# Bacteroides thetaiotaomicron mono-culture proteome in mGAM medium [1-398 of 1994]

Bacteroides thetaiotaomicron, a common polysaccharide-degrading gut commensal, was grown alone under anaerobic conditions in mGAM, a rich gut microbiota medium. Cell pellets were lysed by bead beating and digested with trypsin, and the proteins were quantified by label-free data-independent acquisition mass spectrometry. This culture served as the reference for the same strain grown together with Agathobacter rectalis.

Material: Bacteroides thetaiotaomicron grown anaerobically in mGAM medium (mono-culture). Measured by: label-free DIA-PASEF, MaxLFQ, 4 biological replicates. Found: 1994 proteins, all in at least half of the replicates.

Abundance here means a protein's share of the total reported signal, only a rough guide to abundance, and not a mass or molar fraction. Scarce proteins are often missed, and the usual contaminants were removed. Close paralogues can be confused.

| rank | gene name | protein | abundance (ppm) |
| --- | --- | --- | --- |
| 1 | BT_0565 | Heat shock protein | 14000 |
| 2 | BT_4263 | Glyceraldehyde-3-phosphate dehydrogenase | 13000 |
| 3 | pckA | Phosphoenolpyruvate carboxykinase (ATP) | 12000 |
| 4 | groEL | Chaperonin GroEL | 11000 |
| 5 | tuf | Elongation factor Tu | 9700 |
| 6 | rplK | Large ribosomal subunit protein uL11 | 9000 |
| 7 | tpx | Thiol peroxidase | 8500 |
| 8 | groES | Co-chaperonin GroES | 8200 |
| 9 | dnaK | Chaperone protein DnaK | 7100 |
| 10 | rplA | Large ribosomal subunit protein uL1 | 7000 |
| 11 | rpsQ1 | Small ribosomal subunit protein uS17A | 6700 |
| 12 | rplL | Large ribosomal subunit protein bL12 | 6700 |
| 13 | rplS | Large ribosomal subunit protein bL19 | 6400 |
| 14 | BT_1691 | Fructose-bisphosphate aldolase | 6300 |
| 15 | BT_1373 | Ferritin | 6300 |
| 16 | BT_4345 | Small ribosomal subunit protein bS1 | 6100 |
| 17 | pgk | Phosphoglycerate kinase | 6100 |
| 18 | tpiA | Triosephosphate isomerase | 6100 |
| 19 | rpsH | Small ribosomal subunit protein uS8 | 5900 |
| 20 | mdh | Malate dehydrogenase | 5700 |
| 21 | BT_0789 | Malonyl CoA-acyl carrier protein transacylase | 5600 |
| 22 | BT_2844 | TPR domain protein | 5500 |
| 23 | tsf | Elongation factor Ts | 5300 |
| 24 | acpP | Acyl carrier protein | 5200 |
| 25 | fusA | Elongation factor G | 5200 |
| 26 | rpmE2 | Large ribosomal subunit protein bL31B | 5200 |
| 27 | BT_0173 | GGGtGRT protein | 5200 |
| 28 | BT_3080 | Cysteine synthase | 5100 |
| 29 | BT_2165 | Two-component system response regulator | 5100 |
| 30 | BT_0418 | Outer membrane porin F | 5000 |
| 31 | BT_3823 | Bacterioferritin-related protein | 4800 |
| 32 | BT_1391 | Bacterial outer membrane protein | 4800 |
| 33 | rplC | Large ribosomal subunit protein uL3 | 4700 |
| 34 | rpsB | Small ribosomal subunit protein uS2 | 4600 |
| 35 | rplF | Large ribosomal subunit protein uL6 | 4500 |
| 36 | rplW | Large ribosomal subunit protein uL23 | 4500 |
| 37 | rpsJ | Small ribosomal subunit protein uS10 | 4400 |
| 38 | BT_4614 | DUF306 domain-containing protein | 4400 |
| 39 | BT_2736 | Large ribosomal subunit protein uL10 | 4400 |
| 40 | rplM | Large ribosomal subunit protein uL13 | 4300 |
| 41 | BT_1998 | Anaerobic ribonucleoside-triphosphate reductase | 4100 |
| 42 | BT_1312 | Serine protease | 4000 |
| 43 | BT_3852 | Major outer membrane protein OmpA | 4000 |
| 44 | rplO | Large ribosomal subunit protein uL15 | 3900 |
| 45 | BT_4649 | DUF4890 domain-containing protein | 3800 |
| 46 | BT_0174 | NifU homolog involved in Fe-S cluster formation | 3800 |
| 47 | BT_2510 | Malate dehydrogenase | 3700 |
| 48 | BT_3054 | succinate dehydrogenase | 3700 |
| 49 | BT_2256 | Fumarate hydratase class I | 3700 |
| 50 | BT_0914a | DUF4295 domain-containing protein | 3600 |
| 51 | BT_2493 | ROK family transcriptional repressor, with glucokinase domain | 3500 |
| 52 | rpmA | Large ribosomal subunit protein bL27 | 3500 |
| 53 | BT_2977 | Peptidyl-prolyl cis-trans isomerase | 3500 |
| 54 | guaB | Inosine-5'-monophosphate dehydrogenase | 3400 |
| 55 | rpsI | Small ribosomal subunit protein uS9 | 3300 |
| 56 | BT_1499 | DNA-binding protein HU | 3300 |
| 57 | BT_0157 | DUF4251 domain-containing protein | 3300 |
| 58 | BT_4188 | Enoyl-[acyl-carrier-protein] reductase [NADH] | 3300 |
| 59 | rplD | Large ribosomal subunit protein uL4 | 3300 |
| 60 | pfp | Pyrophosphate--fructose 6-phosphate 1-phosphotransferase | 3300 |
| 61 | BT_0900 | Tetratricopeptide repeat family protein | 3200 |
| 62 | BT_2229 | Thioredoxin | 3200 |
| 63 | BT_2272 | Chromosome partition protein Smc | 3100 |
| 64 | BT_0910 | Magnesium chelatase, subunit I | 3000 |
| 65 | eno | Enolase | 3000 |
| 66 | BT_1747 | Pyruvate-flavodoxin oxidoreductase | 3000 |
| 67 | BT_3723 | Outer membrane protein OmpH | 3000 |
| 68 | BT_3841 | FKBP-type peptidyl-prolyl cis-transisomerase (Trigger factor) | 2900 |
| 69 | BT_1847 | Transcriptional regulator, AraC/XylS family | 2900 |
| 70 | BT_3692 | Phosphate acetyltransferase | 2900 |
| 71 | ahcY | Adenosylhomocysteinase | 2900 |
| 72 | BT_0370 | Galactokinase | 2800 |
| 73 | BT_3182 | Rubrerythrin | 2800 |
| 74 | BT_3771 | 3-oxoacyl-[acyl-carrier-protein] reductase | 2800 |
| 75 | rpsC | Small ribosomal subunit protein uS3 | 2800 |
| 76 | BT_1293 | Alpha-glucan phosphorylase | 2800 |
| 77 | BT_3358 | 3-oxoacyl-[acyl-carrier-protein] synthase 2 | 2700 |
| 78 | atpD | ATP synthase subunit beta | 2700 |
| 79 | rpsS | Small ribosomal subunit protein uS19 | 2600 |
| 80 | rplN | Large ribosomal subunit protein uL14 | 2600 |
| 81 | BT_1979 | Meso-diaminopimelate D-dehydrogenase | 2600 |
| 82 | rpsP | Small ribosomal subunit protein bS16 | 2600 |
| 83 | gpmI | 2,3-bisphosphoglycerate-independent phosphoglycerate mutase | 2500 |
| 84 | rpsD | Small ribosomal subunit protein uS4 | 2500 |
| 85 | mgsA | Methylglyoxal synthase | 2500 |
| 86 | BT_4738 | Formate acetyltransferase | 2500 |
| 87 | BT_4595 | Uncharacterized protein | 2500 |
| 88 | rplP | Large ribosomal subunit protein uL16 | 2500 |
| 89 | rplU | Large ribosomal subunit protein bL21 | 2500 |
| 90 | BT_3055 | Succinate dehydrogenase iron-sulfur protein | 2500 |
| 91 | BT_3443 | YqeY-like protein | 2400 |
| 92 | BT_2755 | Aspartate ammonia-lyase | 2400 |
| 93 | BT_1548 | Phosphoglucomutase phosphomannomutase | 2400 |
| 94 | BT_2741 | Sigma-54 modulation protein | 2400 |
| 95 | BT_1104 | Small heat shock protein | 2400 |
| 96 | pfkA2 | ATP-dependent 6-phosphofructokinase 2 | 2300 |
| 97 | gdhA | Glutamate dehydrogenase | 2300 |
| 98 | rplQ | Large ribosomal subunit protein bL17 | 2300 |
| 99 | prmA | Ribosomal protein L11 methyltransferase | 2300 |
| 100 | BT_0347 | transketolase | 2300 |
| 101 | purH | Bifunctional purine biosynthesis protein PurH | 2300 |
| 102 | BT_1685 | Lactoylglutathione lyase and related protein | 2200 |
| 103 | nqrA | Na(+)-translocating NADH-quinone reductase subunit A | 2200 |
| 104 | efp | Elongation factor P | 2200 |
| 105 | BT_1152 | D-3-phosphoglycerate dehydrogenase | 2200 |
| 106 | rplX | Large ribosomal subunit protein uL24 | 2200 |
| 107 | BT_3840 | RNA-binding protein rbpA | 2100 |
| 108 | clpB | Chaperone protein ClpB | 2100 |
| 109 | pyrE | Orotate phosphoribosyltransferase | 2100 |
| 110 | htpG | Chaperone protein HtpG | 2100 |
| 111 | serC | Phosphoserine aminotransferase | 2100 |
| 112 | adk | Adenylate kinase | 2100 |
| 113 | rpsO | Small ribosomal subunit protein uS15 | 2100 |
| 114 | rpsN | Small ribosomal subunit protein uS14 | 2100 |
| 115 | BT_1757 | Fructokinase | 2100 |
| 116 | BT_1194 | Outer membrane protein, OmpA family | 2100 |
| 117 | nagB | Glucosamine-6-phosphate deaminase | 2100 |
| 118 | BT_3769 | DUF4890 domain-containing protein | 2000 |
| 119 | glyA | Serine hydroxymethyltransferase | 2000 |
| 120 | greA | Transcription elongation factor GreA | 2000 |
| 121 | BT_0883 | C4-type zinc ribbon domain-containing protein | 1900 |
| 122 | BT_3808 | Nucleotidyltransferase family protein | 1900 |
| 123 | pnp | Polyribonucleotide nucleotidyltransferase | 1900 |
| 124 | rpsG | Small ribosomal subunit protein uS7 | 1900 |
| 125 | BT_1686 | Propionyl-CoA carboxylase beta chain | 1900 |
| 126 | BT_0644 | Pyruvate, phosphate dikinase | 1900 |
| 127 | BT_0631a | Winged helix-turn-helix domain-containing protein | 1800 |
| 128 | BT_3392 | Nitroreductase | 1800 |
| 129 | BT_2840 | O-methyltransferase | 1800 |
| 130 | BT_4676 | Periplasmic protein | 1800 |
| 131 | BT_2759 | DUF2795 domain-containing protein | 1800 |
| 132 | rpsK | Small ribosomal subunit protein uS11 | 1800 |
| 133 | rpmG | Large ribosomal subunit protein bL33 | 1800 |
| 134 | rpoB | DNA-directed RNA polymerase subunit beta | 1700 |
| 135 | rpsM | Small ribosomal subunit protein uS13 | 1700 |
| 136 | BT_1292 | Thiol:disulfide interchange protein | 1700 |
| 137 | BT_1806 | Acyl-CoA dehydrogenase | 1700 |
| 138 | BT_4368 | Uncharacterized protein | 1700 |
| 139 | ackA | Acetate kinase | 1700 |
| 140 | rplV | Large ribosomal subunit protein uL22 | 1700 |
| 141 | BT_1579 | DUF4468 domain-containing protein | 1700 |
| 142 | BT_1804 | Protein FixA | 1700 |
| 143 | BT_1435 | YtxH domain-containing protein | 1700 |
| 144 | glsA | Glutaminase | 1600 |
| 145 | BT_1805 | Electron transfer flavoprotein alpha-subunit | 1600 |
| 146 | BT_0216 | Rubrerythrin | 1600 |
| 147 | susE | Outer membrane protein SusE | 1600 |
| 148 | BT_2415 | Aminotransferase | 1600 |
| 149 | susB | Glucan 1,4-alpha-glucosidase SusB | 1600 |
| 150 | rplY | Large ribosomal subunit protein bL25 | 1600 |
| 151 | guaA2 | Putative GMP synthase [glutamine-hydrolyzing] 2 | 1600 |
| 152 | aspS | Aspartate--tRNA ligase | 1600 |
| 153 | rplB | Large ribosomal subunit protein uL2 | 1600 |
| 154 | BT_4371 | Peptidyl-prolyl cis-trans isomerase | 1600 |
| 155 | rplE | Large ribosomal subunit protein uL5 | 1600 |
| 156 | BT_0748 | ribose-phosphate diphosphokinase | 1600 |
| 157 | queA | S-adenosylmethionine:tRNA ribosyltransferase-isomerase | 1500 |
| 158 | BT_1375 | Aspartokinase | 1500 |
| 159 | BT_2403 | Aspartokinase/homoserine dehydrogenase | 1500 |
| 160 | BT_0373 | Phosphohexomutase | 1500 |
| 161 | BT_1659 | fructose-bisphosphate aldolase | 1500 |
| 162 | BT_4041 | DUF349 domain-containing protein | 1500 |
| 163 | susD | Starch-binding protein SusD | 1500 |
| 164 | clpP | ATP-dependent Clp protease proteolytic subunit | 1500 |
| 165 | rpsE | Small ribosomal subunit protein uS5 | 1500 |
| 166 | BT_3844 | DNA helicase RecQ | 1500 |
| 167 | purC | Phosphoribosylaminoimidazole-succinocarboxamide synthase | 1500 |
| 168 | BT_0807 | DnaK suppressor protein, putative | 1400 |
| 169 | rpoC | DNA-directed RNA polymerase subunit beta' | 1400 |
| 170 | BT_1526 | Inositol-3-phosphate synthase 1 | 1400 |
| 171 | BT_0329 | Ketoisovalerate oxidoreductase subunit vorA | 1400 |
| 172 | rpmD | Large ribosomal subunit protein uL30 | 1400 |
| 173 | rplR | Large ribosomal subunit protein uL18 | 1400 |
| 174 | susF | Outer membrane protein SusF | 1400 |
| 175 | BT_1615 | Cytosol non-specific dipeptidase | 1400 |
| 176 | asnS | Asparagine--tRNA ligase | 1400 |
| 177 | rpmB | Large ribosomal subunit protein bL28 | 1300 |
| 178 | BT_2079 | Peptidyl-prolyl cis-trans isomerase | 1300 |
| 179 | BT_3724 | Cationic outer membrane protein | 1300 |
| 180 | BT_0837 | endopeptidase La | 1300 |
| 181 | BT_2527 | Uridine kinase (Uridine monophosphokinase) | 1300 |
| 182 | BT_4101 | Alanine racemase | 1300 |
| 183 | BT_1107 | Ferritin | 1300 |
| 184 | BT_4445 | AAA-ATPase-like domain-containing protein | 1300 |
| 185 | susC | TonB-dependent receptor SusC | 1300 |
| 186 | BT_2841 | Pyruvate kinase | 1300 |
| 187 | thrS | Threonine--tRNA ligase | 1300 |
| 188 | pyrG | CTP synthase | 1200 |
| 189 | BT_0766 | Tetratricopeptide repeat protein | 1200 |
| 190 | BT_1917 | Propionyl-CoA carboxylase beta chain | 1200 |
| 191 | BT_1222 | 6-phosphogluconate dehydrogenase, decarboxylating | 1200 |
| 192 | proS | Proline--tRNA ligase | 1200 |
| 193 | BT_0627 | Probable transcriptional regulatory protein BT_0627 | 1200 |
| 194 | BT_3146 | TenA family transcriptional activator-like protein | 1200 |
| 195 | gpmA2 | 2,3-bisphosphoglycerate-dependent phosphoglycerate mutase 2 | 1200 |
| 196 | recA | Protein RecA | 1200 |
| 197 | BT_2812 | Alkyl hydroperoxide reductase C | 1200 |
| 198 | pgi | Glucose-6-phosphate isomerase | 1200 |
| 199 | BT_3744 | Outer membrane protein beta-barrel domain-containing protein | 1200 |
| 200 | BT_0256 | Uncharacterized protein | 1200 |
| 201 | BT_2388 | Uncharacterized protein | 1200 |
| 202 | ileS | Isoleucine--tRNA ligase | 1200 |
| 203 | nusG | Transcription termination/antitermination protein NusG | 1200 |
| 204 | BT_0643 | Uncharacterized RNA methyltransferase BT_0643 | 1200 |
| 205 | BT_2522 | Xaa-Pro aminopeptidase | 1200 |
| 206 | rpsR | Small ribosomal subunit protein bS18 | 1200 |
| 207 | secD | Multifunctional fusion protein | 1200 |
| 208 | BT_3866 | Glutamine-dependent carbamyl phosphate synthetase | 1100 |
| 209 | rho | Transcription termination factor Rho | 1100 |
| 210 | purL | Phosphoribosylformylglycinamidine synthase | 1100 |
| 211 | BT_2074 | Ketol-acid reductoisomerase | 1100 |
| 212 | BT_0410 | Sporulation related | 1100 |
| 213 | gltX | Glutamate--tRNA ligase | 1100 |
| 214 | zwf | Glucose-6-phosphate 1-dehydrogenase | 1100 |
| 215 | rpoA | DNA-directed RNA polymerase subunit alpha | 1100 |
| 216 | BT_2157 | 3-keto-disaccharide hydrolase | 1100 |
| 217 | BT_3408 | Fe-S cluster assembly protein SufD | 1100 |
| 218 | BT_3226 | Uroporphyrinogen-III synthase HemD, putative | 1100 |
| 219 | BT_3562 | Endonuclease YhcR N-terminal domain-containing protein | 1100 |
| 220 | BT_2167 | Elongation factor G | 1100 |
| 221 | BT_1219 | Peroxidase family protein | 1100 |
| 222 | BT_3147 | Fimbrillin family protein | 1100 |
| 223 | BT_1759 | Levanase (2,6-beta-D-fructofuranosidase) | 1100 |
| 224 | rpmI | Large ribosomal subunit protein bL35 | 1100 |
| 225 | BT_4045 | Cytosol non-specific dipeptidase | 1100 |
| 226 | rpsU | Small ribosomal subunit protein bS21 | 1100 |
| 227 | gyrB | DNA gyrase subunit B | 1100 |
| 228 | BT_2070 | Citrate synthase | 1000 |
| 229 | BT_2836 | 2-oxoglutarate synthase subunit korA | 1000 |
| 230 | BT_0187 | Possible Pirin family protein | 1000 |
| 231 | BT_3802 | Peptidyl-prolyl cis-trans isomerase | 1000 |
| 232 | BT_3901a | Conserved hypothetical membrane protein | 1000 |
| 233 | BT_3950 | Phosphoglucomutase/phosphomannomutase | 1000 |
| 234 | grpE | Protein GrpE | 1000 |
| 235 | secA | Protein translocase subunit SecA | 1000 |
| 236 | BT_3981 | Uncharacterized protein | 1000 |
| 237 | glyQS | Glycine--tRNA ligase | 1000 |
| 238 | mreB | Cell shape-determining protein MreB | 1000 |
| 239 | gcvH | Glycine cleavage system H protein | 990 |
| 240 | tal | Probable transaldolase | 990 |
| 241 | BT_1697 | Pyruvate carboxylase subunit B | 990 |
| 242 | BT_4612 | Saccharopine dehydrogenase | 990 |
| 243 | purA | Adenylosuccinate synthetase | 990 |
| 244 | BT_1500 | Ribonuclease G | 990 |
| 245 | BT_3872 | Pseudouridine synthase | 990 |
| 246 | BT_2978 | Transcriptional regulator | 990 |
| 247 | BT_1812 | Chaperone DnAJ | 980 |
| 248 | BT_2976 | Peptidyl-prolyl cis-trans isomerase | 980 |
| 249 | rpsL | Small ribosomal subunit protein uS12 | 980 |
| 250 | BT_4503 | MaoC-like domain-containing protein | 970 |
| 251 | BT_2570 | Glutamate decarboxylase | 970 |
| 252 | BT_1207 | Glycerate dehydrogenase (NADH-dependent) | 970 |
| 253 | BT_0924 | S-layer domain containing protein | 970 |
| 254 | infC | Translation initiation factor IF-3 | 960 |
| 255 | BT_1298 | V-type ATP synthase subunit B | 960 |
| 256 | BT_2158 | Dehydrogenase | 960 |
| 257 | bipA | Large ribosomal subunit assembly factor BipA | 960 |
| 258 | bioD | ATP-dependent dethiobiotin synthetase BioD | 950 |
| 259 | BT_1365 | DUF3127 domain-containing protein | 950 |
| 260 | BT_2830 | DNA-binding protein HU-beta | 950 |
| 261 | BT_1915 | Pyruvate carboxylase subunit A | 950 |
| 262 | BT_2052 | Membrane protein | 940 |
| 263 | aroC | Chorismate synthase | 940 |
| 264 | BT_1576 | Pirin family protein | 930 |
| 265 | BT_2183 | Winged helix DNA-binding domain-containing protein | 920 |
| 266 | BT_0623 | UDP-glucose 4-epimerase | 920 |
| 267 | lysS | Lysine--tRNA ligase | 910 |
| 268 | asd | Aspartate-semialdehyde dehydrogenase | 900 |
| 269 | BT_1433 | Oxidoreductase | 900 |
| 270 | BT_4666 | K+ uptake system protein | 900 |
| 271 | BT_0258 | Putative glucosamine-6-phosphate deaminase-like protein BT_0258 | 900 |
| 272 | bioB | Biotin biosynthesis bifunctional protein BioAB | 900 |
| 273 | hisI | Histidine biosynthesis bifunctional protein HisIE | 890 |
| 274 | BT_2055 | Biopolymer transport protein | 890 |
| 275 | BT_1325 | Glutamine--tRNA ligase | 890 |
| 276 | BT_1072 | DUF4251 domain-containing protein | 890 |
| 277 | alaS | Alanine--tRNA ligase | 890 |
| 278 | BT_4536 | DUF5655 domain-containing protein | 880 |
| 279 | BT_3871 | Adenylosuccinate lyase | 880 |
| 280 | infB | Translation initiation factor IF-2 | 870 |
| 281 | nuoC | NADH-quinone oxidoreductase subunit C/D | 870 |
| 282 | BT_3361a | DUF4254 domain-containing protein | 860 |
| 283 | BT_2059 | TonB | 860 |
| 284 | BT_1859 | 3-isopropylmalate dehydratase small subunit | 850 |
| 285 | BT_3406 | ABC transporter permease | 850 |
| 286 | BT_1528 | histidine kinase | 850 |
| 287 | BT_2091 | Methylmalonyl-CoA mutase small subunit | 850 |
| 288 | BT_3232 | Gluconate 5-dehydrogenase | 840 |
| 289 | BT_3743 | DUF5018 domain-containing protein | 830 |
| 290 | BT_0655 | Superoxide dismutase | 820 |
| 291 | pfkA1 | ATP-dependent 6-phosphofructokinase 1 | 820 |
| 292 | nusA | Transcription termination/antitermination protein NusA | 810 |
| 293 | rpmC | Large ribosomal subunit protein uL29 | 810 |
| 294 | cysN | Sulfate adenylyltransferase subunit 1 | 800 |
| 295 | BT_1667 | Uncharacterized protein | 800 |
| 296 | BT_3407 | ABC transporter ATP-binding protein | 800 |
| 297 | BT_4386 | Hypoxanthine phosphoribosyltransferase | 800 |
| 298 | BT_4554 | Uridine phosphorylase | 800 |
| 299 | BT_1923 | O-acetylhomoserine (Thiol)-lyase | 790 |
| 300 | BT_3742 | DUF5018 domain-containing protein | 790 |
| 301 | BT_1973 | Glutamate dehydrogenase | 790 |
| 302 | BT_0330 | Ketoisovalerate oxidoreductase subunit vorA | 780 |
| 303 | lpxC/fabZ | Bifunctional enzyme LpxC/FabZ | 780 |
| 304 | BT_3922 | ThiJ family intracellular protease/amidase | 780 |
| 305 | nqrF | Na(+)-translocating NADH-quinone reductase subunit F | 780 |
| 306 | BT_2257 | Lipoprotein, putative | 770 |
| 307 | BT_2145 | Vitamin B12-dependent ribonucleotide reductase | 770 |
| 308 | BT_1364 | Beta sliding clamp | 770 |
| 309 | frr | Ribosome-recycling factor | 770 |
| 310 | ychF | Ribosome-binding ATPase YchF | 770 |
| 311 | BT_0785 | Glutamine synthetase I | 760 |
| 312 | BT_2837 | 2-oxoglutarate synthase subunit korB | 760 |
| 313 | rplI | Large ribosomal subunit protein bL9 | 760 |
| 314 | BT_0535 | Iron-containing alcohol dehydrogenase | 760 |
| 315 | BT_1334 | PhoH-like protein | 760 |
| 316 | BT_0372 | Aldose 1-epimerase | 750 |
| 317 | tyrS | Tyrosine--tRNA ligase | 750 |
| 318 | cysS | Cysteine--tRNA ligase | 750 |
| 319 | BT_1613 | Outer membrane chaperone Skp (OmpH) | 750 |
| 320 | BT_0769 | TIGR02453 family protein | 740 |
| 321 | argS | Arginine--tRNA ligase | 740 |
| 322 | BT_0735 | Aspartate decarboxylase AsdA | 740 |
| 323 | BT_2090 | methylmalonyl-CoA mutase | 730 |
| 324 | BT_0312 | 3-methyl-2-oxobutanoate dehydrogenase (2-methylpropanoyl-transferring) | 730 |
| 325 | guaA1 | GMP synthase [glutamine-hydrolyzing] 1 | 730 |
| 326 | BT_2072 | Aconitate hydratase A | 730 |
| 327 | rny | Ribonuclease Y | 720 |
| 328 | BT_0250 | Dihydroorotase (DHOase) | 720 |
| 329 | BT_1916 | Methylmalonyl-CoA decarboxylase biotin | 720 |
| 330 | BT_1955 | Cell wall biogenesis protein | 720 |
| 331 | BT_2071 | Isocitrate dehydrogenase [NADP] | 720 |
| 332 | mnmA1 | tRNA-specific 2-thiouridylase MnmA 1 | 710 |
| 333 | cmk | Cytidylate kinase | 710 |
| 334 | BT_2096 | Transcriptional regulator | 710 |
| 335 | BT_4129 | Outer membrane assembly protein | 710 |
| 336 | BT_4126 | Flavoprotein | 710 |
| 337 | lpxD | UDP-3-O-acylglucosamine N-acyltransferase | 710 |
| 338 | pheS | Phenylalanine--tRNA ligase alpha subunit | 710 |
| 339 | pheT | Phenylalanine--tRNA ligase beta subunit | 710 |
| 340 | metK | S-adenosylmethionine synthase | 710 |
| 341 | BT_0488 | 2-dehydro-3-deoxygluconokinase | 700 |
| 342 | infA | Translation initiation factor IF-1 | 700 |
| 343 | BT_0550 | Glycerophosphodiester phosphodiesterase | 690 |
| 344 | BT_1106 | fructose-bisphosphate aldolase | 690 |
| 345 | argF' | N-succinylornithine carbamoyltransferase | 690 |
| 346 | rnr | Ribonuclease R | 680 |
| 347 | BT_0381 | UDP-glucose 4-epimerase | 670 |
| 348 | BT_0770 | YhcH/YjgK/YiaL family protein | 670 |
| 349 | ffh | Signal recognition particle protein | 670 |
| 350 | spt | Serine palmitoyltransferase | 670 |
| 351 | rimO | Ribosomal protein uS12 methylthiotransferase RimO | 670 |
| 352 | BT_4664 | tryptophan synthase | 670 |
| 353 | BT_1301 | ATP synthase subunit E | 660 |
| 354 | ddl | D-alanine--D-alanine ligase | 660 |
| 355 | BT_4312 | Serine--tRNA ligase | 660 |
| 356 | BT_3193 | Coenzyme A transferase | 660 |
| 357 | BT_3335 | Carbohydrate-binding domain-containing protein | 660 |
| 358 | BT_4204 | Plasmid pRiA4b Orf3-like domain-containing protein | 660 |
| 359 | BT_2932 | Transcriptional regulator | 660 |
| 360 | BT_3648 | Modulator of DNA gyrase | 650 |
| 361 | ftsA | Cell division protein FtsA | 650 |
| 362 | sbcD | Nuclease SbcCD subunit D | 650 |
| 363 | fabH2 | Beta-ketoacyl-[acyl-carrier-protein] synthase III 2 | 650 |
| 364 | BT_3904 | Multidrug resistance protein | 650 |
| 365 | ssb | Single-stranded DNA-binding protein | 640 |
| 366 | BT_3552 | Peptide chain release factor 2 | 640 |
| 367 | BT_4373 | Lipoprotein | 640 |
| 368 | BT_1185 | OmpA-related protein | 630 |
| 369 | era | GTPase Era | 630 |
| 370 | BT_0557 | Carbamyl phosphate synthetase | 630 |
| 371 | BT_3864 | Tryptophan--tRNA ligase | 620 |
| 372 | BT_2437 | DUF4136 domain-containing protein | 620 |
| 373 | BT_3255 | N6-adenine-specific DNA methylase | 620 |
| 374 | purD | Phosphoribosylamine--glycine ligase | 610 |
| 375 | menB | 1,4-dihydroxy-2-naphthoyl-CoA synthase | 610 |
| 376 | BT_4211 | Phosphoribosylformylglycinamidine cyclo-ligase | 600 |
| 377 | BT_1935 | HEAT repeat domain-containing protein | 600 |
| 378 | BT_3821 | Methylenetetrahydrofolate reductase | 600 |
| 379 | BT_3727 | Exo-alpha-sialidase | 600 |
| 380 | pgl | 6-phosphogluconolactonase | 590 |
| 381 | BT_1311 | RNA polymerase sigma factor rpoD (Sigma-A) | 590 |
| 382 | pepT | Peptidase T | 590 |
| 383 | BT_1762 | SusD homolog | 590 |
| 384 | BT_1487 | Quinonprotein alcohol dehydrogenase-like protein | 580 |
| 385 | BT_2053 | Biopolymer transporter ExbD | 580 |
| 386 | BT_0331 | Ketoisovalerate oxidoreductase subunit vorB | 580 |
| 387 | uxaC | Uronate isomerase | 580 |
| 388 | glmS | Glutamine--fructose-6-phosphate aminotransferase [isomerizing] | 580 |
| 389 | BT_2433 | Two-component system response regulator | 570 |
| 390 | BT_1811 | MerR HTH family regulatory protein | 570 |
| 391 | BT_3339 | AcrA/AcrE family multidrug resistance protein | 570 |
| 392 | BT_0602 | UDP-N-acetyl-D-mannosaminuronic acid dehydrogenase | 570 |
| 393 | gyrA | DNA gyrase subunit A | 570 |
| 394 | hisS | Histidine--tRNA ligase | 570 |
| 395 | kbl | 2-amino-3-ketobutyrate coenzyme A ligase | 560 |
| 396 | BT_1333 | dihydrouracil dehydrogenase (NAD(+)) | 560 |
| 397 | apt | Adenine phosphoribosyltransferase | 560 |
| 398 | topA | DNA topoisomerase 1 | 560 |

Glycolytic enzymes (glyceraldehyde-3-phosphate dehydrogenase, aldolase, phosphoglycerate kinase, triosephosphate isomerase), chaperones and ribosomal proteins dominate the top of the list. Phosphoenolpyruvate carboxykinase ranks near the top, alongside malate dehydrogenase, fumarate hydratase and succinate dehydrogenase. Together these make up the succinate-producing branch of Bacteroides fermentation. The four replicates are aliquots of a single culture, so they reflect technical rather than biological variation.